# PE 18:2_22:6

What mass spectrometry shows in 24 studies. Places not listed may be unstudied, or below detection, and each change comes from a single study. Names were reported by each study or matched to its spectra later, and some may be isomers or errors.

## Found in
- liver (Mus musculus) | 4 studies
- heart (Mus musculus) | 3 studies
- left ventricle (Homo sapiens) | 2 studies
- bone marrow-derived macrophages (Mus musculus) | 2 studies
- skeletal muscle (Danio rerio) | 1 study
- dedifferentiated liposarcoma cells (Homo sapiens) | 1 study
- MCF-7 cells (Homo sapiens) | 1 study
- A549 cells (Homo sapiens) | 1 study
- MIA PaCa-2 cells (Homo sapiens) | 1 study
- blood (Homo sapiens) | 1 study
- dorsolateral prefrontal cortex (Homo sapiens) | 1 study
- adrenal gland (Mus musculus) | 1 study
- brain (Mus musculus) | 1 study
- brown adipose tissue (Mus musculus) | 1 study
- eye (Mus musculus) | 1 study
- kidney (Mus musculus) | 1 study
- skeletal muscle (Mus musculus) | 1 study
- testis (Mus musculus) | 1 study
- white adipose tissue (Mus musculus) | 1 study
- retina (Mus musculus) | 1 study
- adipose tissue (Mus musculus) | 1 study
- spinal cord (Mus musculus) | 1 study
- hippocampus (Rattus norvegicus) | 1 study
- gastrocnemius muscle (Rattus norvegicus) | 1 study
- heart (Rattus norvegicus) | 1 study
- kidney (Rattus norvegicus) | 1 study
- liver (Rattus norvegicus) | 1 study
- brown adipose tissue (Rattus norvegicus) | 1 study
- optic chiasm (Xenopus laevis) | 1 study
- optic tectum (Xenopus laevis) | 1 study

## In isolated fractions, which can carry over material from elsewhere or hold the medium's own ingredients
- heart, mitochondria (Mus musculus) | 1 study
- skeletal muscle, mitochondria (Mus musculus) | 1 study

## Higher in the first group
- acetylated LDL preload vs untreated — bone marrow-derived macrophages from male C57BL/6J mice — 8× (n=4)
- TLR3 ligand (48 h) vs untreated — bone marrow-derived macrophages from male C57BL/6J mice — 1.8× (n=4)
- TLR3 ligand vs untreated — bone marrow-derived macrophages from C57BL/6J mice, wild-type — 1.5× (n=4)
- Fads2 knockout vs wild type — brain of 8-10 week old male C57BL/6J mice — 2× (n=3)
- Fads2 knockout vs wild type — eye of 8-10 week old male C57BL/6J mice — 1.6× (n=3)
- Fads2 knockout vs wild type — testis of 8-10 week old male C57BL/6J mice — 2.1× (n=3)

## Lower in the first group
- TLR4 ligand (48 h) vs no ligand, both preloaded with acetylated LDL — bone marrow-derived macrophages from male C57BL/6J mice — 2.8× (n=4)
- R92W-TnT mutant vs control — hearts of mice — 1.7× (n=8)
- Fads2 knockout vs wild type — liver of 8-10 week old male C57BL/6J mice — 1.9× (n=3)
- chronic 10% CCl4 vs olive oil control — liver of adult male mice — 1.9× (n=6)